# Mouse plasma metabolites after intravenous iron dextran loading versus saline, negative-ion LC-MS

Mice were infused with iron dextran or saline twice a week for two weeks, for a total of 50 mg of iron, to mimic the iron overload of chronically transfused patients. Neither group was irradiated. Heparinized plasma was collected by cardiac puncture about a week after the last infusion.

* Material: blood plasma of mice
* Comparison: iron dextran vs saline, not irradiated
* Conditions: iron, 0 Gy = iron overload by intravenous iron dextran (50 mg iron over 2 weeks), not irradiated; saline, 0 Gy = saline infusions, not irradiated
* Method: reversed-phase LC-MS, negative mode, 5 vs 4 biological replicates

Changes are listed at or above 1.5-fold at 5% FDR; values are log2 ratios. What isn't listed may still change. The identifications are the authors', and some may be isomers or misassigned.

Of 79 compounds compared, 1 was higher and 3 lower in “iron, 0 Gy” than in “saline, 0 Gy”.

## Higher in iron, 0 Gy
CMP-N-acetylneuraminic acid: +1.7, q=0.02.

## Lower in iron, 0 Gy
cIMP: -1.6, q=0.02; 4-Acetamidobutanoic acid: -0.8, q=0.02; Mannitol or Sorbitol: -0.8, q=0.03.